# Heat shock protein beta-1 (JEQ12_012626), Ovis aries [A0A6P7DEW2]

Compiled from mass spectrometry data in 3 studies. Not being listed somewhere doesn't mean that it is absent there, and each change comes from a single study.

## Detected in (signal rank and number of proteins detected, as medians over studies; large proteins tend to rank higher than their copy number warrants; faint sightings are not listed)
* liver [no. 150 of 4800 (1 study)]
* lymphatic muscle cells [no. 160 of 770 (1 study)]

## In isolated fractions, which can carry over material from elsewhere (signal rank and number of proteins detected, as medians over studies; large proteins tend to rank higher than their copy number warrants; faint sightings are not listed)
* amniotic epithelial cells, culture medium [no. 280 of 2400 (1 study)]